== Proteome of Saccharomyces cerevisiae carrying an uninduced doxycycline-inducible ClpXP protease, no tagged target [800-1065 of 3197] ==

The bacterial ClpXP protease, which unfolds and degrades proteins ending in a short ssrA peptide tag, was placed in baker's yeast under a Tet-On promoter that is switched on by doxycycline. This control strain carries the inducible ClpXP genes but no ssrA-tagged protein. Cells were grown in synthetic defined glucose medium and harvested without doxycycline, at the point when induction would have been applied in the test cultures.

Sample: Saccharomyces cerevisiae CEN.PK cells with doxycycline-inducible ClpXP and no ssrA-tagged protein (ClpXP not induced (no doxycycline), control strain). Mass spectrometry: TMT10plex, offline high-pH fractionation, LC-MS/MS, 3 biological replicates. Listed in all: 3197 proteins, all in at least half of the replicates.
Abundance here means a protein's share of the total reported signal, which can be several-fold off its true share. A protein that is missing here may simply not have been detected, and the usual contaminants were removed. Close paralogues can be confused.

  SAGA complex/transcription factor TFIID complex subunit TAF6 (TAF6) [0.029%]
  GTP-binding protein RHO1 (RHO1) [0.029%]
  DNA repair and recombination protein RAD52 (RAD52) [0.029%]
  LSM complex subunit LSM4 (LSM4) [0.028%]
  60S ribosome subunit biogenesis protein NIP7 (NIP7) [0.028%]
  Peptidyl-prolyl cis-trans isomerase ESS1 (ESS1) [0.028%]
  Partitioning protein REP1 (REP1) [0.028%]
  Histidinol-phosphate aminotransferase (HIS5) [0.028%]
  tRNA (guanine(37)-N(1))-methyltransferase (TRM5) [0.028%]
  Phosphatidylinositol-3-phosphatase SAC1 (SAC1) [0.028%]
  Actin-related protein 2/3 complex subunit 1 (ARC40) [0.028%]
  26S proteasome regulatory subunit 6A (RPT5) [0.028%]
  Heme A synthase COX15 (COX15) [0.028%]
  Uncharacterized protein YGR111W (YGR111W) [0.028%]
  GTPase-activating protein BEM2/IPL2 (BEM2) [0.028%]
  La protein homolog (LHP1) [0.028%]
  Ribosomal RNA-processing protein 1 (RRP1) [0.028%]
  Heat shock protein SSA2 (SSA2) [0.028%]
  AP-3 complex subunit delta (APL5) [0.028%]
  Cell division control protein 53 (CDC53) [0.028%]
  Hsp70 nucleotide exchange factor FES1 (FES1) [0.028%]
  U3 small nucleolar RNA-associated protein 8 (UTP8) [0.028%]
  Large ribosomal subunit protein eL8B (RPL8B) [0.028%]
  ADP-ribosylation factor-binding protein GGA2 (GGA2) [0.028%]
  Transposon Ty2-LR1 Gag-Pol polyprotein (TY2B-LR1) [0.028%]
  Iron transporter SMF3 (SMF3) [0.028%]
  Small ribosomal subunit protein uS2A (RPS0A) [0.028%]
  Nucleoporin NUP170 (NUP170) [0.028%]
  Transcription initiation factor TFIID subunit 2 (TAF2) [0.028%]
  Very-long-chain enoyl-CoA reductase (TSC13) [0.028%]
  Structural maintenance of chromosomes protein 2 (SMC2) [0.028%]
  26S proteasome regulatory subunit RPN9 (RPN9) [0.028%]
  Plasma membrane-associated coenzyme Q6 reductase PGA3 (PGA3) [0.028%]
  Histone chaperone ASF1 (ASF1) [0.028%]
  RNA annealing protein YRA2 (YRA2) [0.028%]
  General negative regulator of transcription subunit 3 (NOT3) [0.028%]
  Exocyst complex component SEC15 (SEC15) [0.028%]
  Bud site selection protein 20 (BUD20) [0.028%]
  PAB1-binding protein 1 (PBP1) [0.028%]
  Putative ATP-dependent RNA helicase ECM32 (ECM32) [0.028%]
  Endochitinase (CTS1) [0.028%]
  Cysteine desulfurase, mitochondrial (NFS1) [0.028%]
  DNA polymerase epsilon catalytic subunit A (POL2) [0.028%]
  Chitin synthase 1 (CHS1) [0.028%]
  Golgi to ER traffic protein 4 (GET4) [0.028%]
  Chorismate mutase (ARO7) [0.027%]
  3-isopropylmalate dehydrogenase (LEU2) [0.027%]
  Ubiquitin-ribosomal protein eL40A fusion protein (RPL40A) [0.027%]
  Ubiquitin-binding protein CUE5 (CUE5) [0.027%]
  DNA-directed RNA polymerase, mitochondrial (RPO41) [0.027%]
  Carbamoyl phosphate synthase arginine-specific small chain (CPA1) [0.027%]
  Delta(14)-sterol reductase ERG24 (ERG24) [0.027%]
  DnaJ homolog 1, mitochondrial (MDJ1) [0.027%]
  Malate dehydrogenase, peroxisomal (MDH3) [0.027%]
  tRNA(Thr) (cytosine(32)-N(3))-methyltransferase (ABP140) [0.027%]
  Endosomal protein P24B (EMP24) [0.027%]
  Protein KRI1 (KRI1) [0.027%]
  Protein SVP26 (SVP26) [0.027%]
  26S proteasome subunit RPT4 (RPT4) [0.027%]
  tRNA (cytidine(32)/guanosine(34)-2'-O)-methyltransferase (TRM7) [0.027%]
  Fatty aldehyde dehydrogenase HFD1 (HFD1) [0.027%]
  Probable circularly permuted 1,3-beta-glucanase YJL171C (TOH1) [0.027%]
  SWI/SNF chromatin-remodeling complex subunit SWI1 (SWI1) [0.027%]
  Ribosome biogenesis protein 15 (NOP15) [0.027%]
  Conserved oligomeric Golgi complex subunit 3 (COG3) [0.027%]
  Phosphoribosylaminoimidazole carboxylase (ADE2) [0.027%]
  Protein SST2 (SST2) [0.027%]
  Choline kinase (CKI1) [0.027%]
  Ribosomal RNA-processing protein 17 (RRP17) [0.027%]
  Guanine nucleotide-exchange factor SEC12 (SEC12) [0.027%]
  D-amino-acid N-acetyltransferase HPA3 (HPA3) [0.027%]
  Polyphosphatidylinositol phosphatase INP53 (INP53) [0.027%]
  Protein FMP42 (FMP42) [0.027%]
  Potassium-activated aldehyde dehydrogenase, mitochondrial (ALD4) [0.027%]
  Superkiller protein 3 (SKI3) [0.027%]
  Vacuolar basic amino acid transporter 1 (VBA1) [0.027%]
  Peroxisomal membrane protein PMP27 (PEX11) [0.027%]
  Protein PDC2 (PDC2) [0.027%]
  DNA primase small subunit (PRI1) [0.027%]
  Iron-sulfur clusters transporter ATM1, mitochondrial (ATM1) [0.027%]
  Protein FMP27, mitochondrial (FMP27) [0.026%]
  ARF guanine-nucleotide exchange factor 2 (GEA2) [0.026%]
  NADPH-dependent 1-acyldihydroxyacetone phosphate reductase (AYR1) [0.026%]
  COPII coat assembly protein SEC16 (SEC16) [0.026%]
  Large ribosomal subunit protein mL67 (MHR1) [0.026%]
  Inner nuclear membrane protein SRC1 (SRC1) [0.026%]
  ATP-dependent RNA helicase DHH1 (DHH1) [0.026%]
  Signal peptidase complex subunit 2 (SPC2) [0.026%]
  Intracellular protein transport protein USO1 (USO1) [0.026%]
  60S ribosome subunit biogenesis protein NOP8 (NOP8) [0.026%]
  ER-derived vesicles protein ERV29 (ERV29) [0.026%]
  Protein EFR3 (EFR3) [0.026%]
  Asparagine synthetase [glutamine-hydrolyzing] 2 (ASN2) [0.026%]
  Centromere-binding protein 1 (CBF1) [0.026%]
  Protein DOM34 (DOM34) [0.026%]
  Tricalbin-3 (TCB3) [0.026%]
  S-adenosylmethionine synthase 1 (SAM1) [0.026%]
  Protein TMA108 (TMA108) [0.026%]
  Vacuolar protein sorting/targeting protein VPS10 (PEP1) [0.026%]
  U3 small nucleolar RNA-associated protein 5 (UTP5) [0.026%]
  Phosphoribosylformylglycinamidine synthase (ADE6) [0.026%]
  tRNA-dihydrouridine(16/17) synthase [NAD(P)(+)] (DUS1) [0.026%]
  Vacuolar aminopeptidase 1 (APE1) [0.026%]
  ABC transporter ATP-binding protein ARB1 (ARB1) [0.026%]
  Cytochrome c oxidase subunit 9, mitochondrial (COX9) [0.026%]
  Glyceraldehyde-3-phosphate dehydrogenase 2 (TDH2) [0.026%]
  Uncharacterized membrane protein YML131W (YML131W) [0.026%]
  U3 small nucleolar RNA-associated protein 11 (UTP11) [0.025%]
  Small ribosomal subunit protein mS45 (MRPS35) [0.025%]
  Serine/threonine-protein kinase BUR1 (SGV1) [0.025%]
  N-alpha-acetyltransferase 35, NatC auxiliary subunit (MAK10) [0.025%]
  Serine palmitoyltransferase 2 (LCB2) [0.025%]
  Protein disulfide isomerase MPD2 (MPD2) [0.025%]
  Vacuolar basic amino acid transporter 4 (VBA4) [0.025%]
  Phosphatidylinositol transfer protein PDR16 (PDR16) [0.025%]
  MICOS complex subunit MIC27 (MIC27) [0.025%]
  Putative N-terminal acetyltransferase 2 (NAT2) [0.025%]
  Deoxyribonuclease Tat-D (YBL055C) [0.025%]
  Large ribosomal subunit protein bL27m (MRP7) [0.025%]
  UPF0674 endoplasmic reticulum membrane protein YNR021W (YNR021W) [0.025%]
  Fatty acid elongase 2 (ELO2) [0.025%]
  Delta(24(24(1)))-sterol reductase ERG4 (ERG4) [0.025%]
  Golgin IMH1 (IMH1) [0.025%]
  Nucleolar complex-associated protein 3 (NOC3) [0.025%]
  tRNA-dihydrouridine(47) synthase [NAD(P)(+)] (DUS3) [0.025%]
  Nucleoporin NUP145 (NUP145) [0.025%]
  Lysophospholipase NTE1 (NTE1) [0.025%]
  Ribosome biogenesis protein NOP53 (NOP53) [0.025%]
  Actin-related protein 5 (ARP5) [0.025%]
  Ran-specific GTPase-activating protein 1 (YRB1) [0.025%]
  RNA exonuclease NGL2 (NGL2) [0.025%]
  Polyphosphatase (PPX1) [0.025%]
  Coatomer subunit delta (RET2) [0.025%]
  2-oxoglutarate dehydrogenase, mitochondrial (KGD1) [0.025%]
  Putative pyridoxal reductase (YPR127W) [0.025%]
  Aminopeptidase 2, mitochondrial (APE2) [0.025%]
  Uroporphyrinogen decarboxylase (HEM12) [0.025%]
  Vacuolar protein sorting-associated protein 9 (VPS9) [0.025%]
  RNA polymerase-associated protein RTF1 (RTF1) [0.025%]
  Transcription elongation factor S-II (DST1) [0.025%]
  Multiple RNA-binding domain-containing protein 1 (MRD1) [0.025%]
  Large ribosomal subunit protein mL38 (MRPL35) [0.025%]
  Protein ERP1 (ERP1) [0.024%]
  Altered inheritance of mitochondria protein 21 (AIM21) [0.024%]
  Ribonucleoside-diphosphate reductase small chain 2 (RNR4) [0.024%]
  Sideroflexin FSF1 (FSF1) [0.024%]
  Protein transport protein SBH1 (SBH1) [0.024%]
  Pyridoxamine 5'-phosphate oxidase (PDX3) [0.024%]
  Congo red hypersensitive protein 2 (UTR2) [0.024%]
  Heat shock protein homolog SSE2 (SSE2) [0.024%]
  Uncharacterized vacuolar membrane protein YNL115C (YNL115C) [0.024%]
  Heat shock protein 70 homolog LHS1 (LHS1) [0.024%]
  Nucleoporin NUP157 (NUP157) [0.024%]
  Translation machinery-associated protein 64 (TMA64) [0.024%]
  4-aminobutyrate aminotransferase (UGA1) [0.024%]
  Peroxiredoxin PRX1, mitochondrial (PRX1) [0.024%]
  Pre-rRNA-processing protein RIX1 (RIX1) [0.024%]
  Mitochondrial glycine transporter YMC1 (YMC1) [0.024%]
  Trehalose-phosphatase (TPS2) [0.024%]
  Saccharopine dehydrogenase [NADP(+), L-glutamate-forming] (LYS9) [0.024%]
  Uncharacterized protein YPR148C (YPR148C) [0.024%]
  Nuclear control of ATPase protein 2 (NCA2) [0.024%]
  tRNA threonylcarbamoyladenosine dehydratase 2 (TCD2) [0.024%]
  E3 ubiquitin-protein ligase RSP5 (RSP5) [0.024%]
  Oligomycin resistance ATP-dependent permease YOR1 (YOR1) [0.024%]
  Ribosome-recycling factor, mitochondrial (RRF1) [0.024%]
  Protein-lysine N-methyltransferase EFM1 (EFM1) [0.024%]
  Translocation protein SEC62 (SEC62) [0.024%]
  DNA repair and recombination protein RDH54 (RDH54) [0.024%]
  Ribosomal RNA-processing protein 15 (RRP15) [0.024%]
  Actin (ACT1) [0.024%]
  Putative carboxymethylenebutenolidase (YDL086W) [0.024%]
  Small ribosomal subunit protein uS5m (MRPS5) [0.023%]
  2-acyl-1-lysophosphatidylinositol acyltransferase (CST26) [0.023%]
  Iron transporter FTH1 (FTH1) [0.023%]
  Chromatin structure-remodeling complex protein RSC58 (RSC58) [0.023%]
  Phosphatidylinositol 4,5-bisphosphate-binding protein SLM1 (SLM1) [0.023%]
  Inosine-5'-monophosphate dehydrogenase 4 (IMD4) [0.023%]
  NADH-cytochrome b5 reductase 1 (CBR1) [0.023%]
  SRP-independent targeting protein 3 (PHO88) [0.023%]
  Low-affinity glucose transporter HXT1 (HXT1) [0.023%]
  Cysteine proteinase 1, mitochondrial (LAP3) [0.023%]
  Carrier protein YMC2, mitochondrial (YMC2) [0.023%]
  Endoplasmic reticulum transmembrane protein 1 (YET1) [0.023%]
  Uracil phosphoribosyltransferase (FUR1) [0.023%]
  Nucleoporin NUP57 (NUP57) [0.023%]
  Superoxide dismutase [Mn], mitochondrial (SOD2) [0.023%]
  E3 ubiquitin-protein ligase UBR1 (UBR1) [0.023%]
  Phosphatidylinositol transfer protein CSR1 (CSR1) [0.023%]
  BTB/POZ domain-containing protein YLR108C (YLR108C) [0.023%]
  High-affinity methionine permease (MUP1) [0.023%]
  Actin-related protein 4 (ARP4) [0.023%]
  Transcriptional regulatory protein SIN3 (SIN3) [0.023%]
  ATP-dependent clpX-like chaperone, mitochondrial (MCX1) [0.023%]
  Long chronological lifespan protein 2 (LCL2) [0.023%]
  Fumarate hydratase, mitochondrial (FUM1) [0.023%]
  Ribosome production factor 1 (RPF1) [0.023%]
  Large ribosomal subunit protein uL22m (MRPL22) [0.023%]
  Coronin-like protein (CRN1) [0.023%]
  ATP-dependent helicase FUN30 (FUN30) [0.023%]
  Seventh homolog of septin 1 (SHS1) [0.023%]
  Protein RER1 (RER1) [0.023%]
  Ribosome biogenesis protein SLX9 (SLX9) [0.023%]
  Phosphatidate cytidylyltransferase (CDS1) [0.023%]
  Exocyst complex component SEC5 (SEC5) [0.022%]
  Phospho-2-dehydro-3-deoxyheptonate aldolase, phenylalanine-inhibited (ARO3) [0.022%]
  Cytoplasmic export protein 1 (CEX1) [0.022%]
  CCR4-Not complex 3'-5'-exoribonuclease subunit Ccr4 (CCR4) [0.022%]
  Chromatin modification-related protein EAF3 (EAF3) [0.022%]
  mRNA-binding protein PUF3 (PUF3) [0.022%]
  NADH-cytochrome b5 reductase 2 (MCR1) [0.022%]
  Alanine/arginine aminopeptidase (AAP1) [0.022%]
  Serine/threonine-protein phosphatase 2A 56 kDa regulatory subunit delta isoform (RTS1) [0.022%]
  Protein transport protein SEC1 (SEC1) [0.022%]
  Large ribosomal subunit protein uL30m (MRPL33) [0.022%]
  Diphosphomevalonate decarboxylase (MVD1) [0.022%]
  Probable mannosyltransferase KTR3 (KTR3) [0.022%]
  tRNA (guanine-N(7)-)-methyltransferase (TRM8) [0.022%]
  Adenylyl cyclase-associated protein (SRV2) [0.022%]
  Peptidyl-prolyl cis-trans isomerase (CPR1) [0.022%]
  Ribosome-interacting GTPase 1 (RBG1) [0.022%]
  Spermidine synthase SPE3 (SPE3) [0.022%]
  Cop9 signalosome complex subunit 12 (CSN12) [0.022%]
  Pre-rRNA-processing protein ESF1 (ESF1) [0.022%]
  Mannan polymerase I complex VAN1 subunit (VAN1) [0.022%]
  Sterol esterase 1 (YEH1) [0.022%]
  ARF guanine-nucleotide exchange factor 1 (GEA1) [0.022%]
  Siderophore iron transporter ENB1 (ENB1) [0.022%]
  Putative zinc metalloproteinase YIL108W (YIL108W) [0.022%]
  Ribosome-interacting GTPase 2 (RBG2) [0.022%]
  Small ribosomal subunit protein bS18m (RSM18) [0.022%]
  Dynamin-like GTPase MGM1, mitochondrial (MGM1) [0.022%]
  Translation initiation factor eIF2B subunit alpha (GCN3) [0.022%]
  Ribosome biogenesis protein NSA2 (NSA2) [0.022%]
  Protein KTI12 (KTI12) [0.022%]
  Ubiquitin carboxyl-terminal hydrolase 1 (UBP1) [0.022%]
  Cold sensitive U2 snRNA suppressor 1 (CUS1) [0.022%]
  5'-3' exoribonuclease 2 (RAT1) [0.021%]
  Glucose-6-phosphate 1-epimerase (YMR099C) [0.021%]
  Transcription elongation factor 1 (ELF1) [0.021%]
  Intermembrane lipid transfer protein VPS13 (VPS13) [0.021%]
  Dolichyl-diphosphooligosaccharide--protein glycosyltransferase subunit 1 (OST1) [0.021%, seen in 2 of 3]
  V-type proton ATPase subunit C (VMA5) [0.021%]
  3-keto-steroid reductase ERG27 (ERG27) [0.021%]
  Putative guanine nucleotide-exchange factor SED4 (SED4) [0.021%]
  Antiviral protein SKI8 (SKI8) [0.021%]
  26S proteasome regulatory subunit 6B homolog (RPT3) [0.021%]
  Phosphoserine phosphatase (SER2) [0.021%]
  Delta-1-pyrroline-5-carboxylate dehydrogenase, mitochondrial (PUT2) [0.021%]
  SED5-binding protein 3 (SFB3) [0.021%]
  Transcription factor tau 131 kDa subunit (TFC4) [0.021%]
  NPC intracellular sterol transporter 1-related protein 1 (NCR1) [0.021%]
  AP-3 complex subunit beta (APL6) [0.021%]
  Pre-tRNA-processing protein PTA1 (PTA1) [0.021%]
  Vacuolar protein-sorting-associated protein 46 (DID2) [0.021%]
  Cys-Gly metallodipeptidase DUG1 (DUG1) [0.021%]
  Nonsense-mediated mRNA decay protein 5 (NMD5) [0.021%]
  Cyclin-dependent kinase 1 (CDC28) [0.021%]
  Pre-rRNA-processing protein PNO1 (PNO1) [0.021%]
  Ubiquitin carboxyl-terminal hydrolase 3 (UBP3) [0.021%]
  Large ribosomal subunit protein mL49 (IMG2) [0.021%]
  Mitochondrial genome maintenance protein MGM101 (MGM101) [0.021%]
  DNA replication licensing factor MCM2 (MCM2) [0.021%]
  Malate dehydrogenase, mitochondrial (MDH1) [0.021%]
  Myo-inositol transporter 1 (ITR1) [0.021%]
  DnaJ-related protein SCJ1 (SCJ1) [0.021%]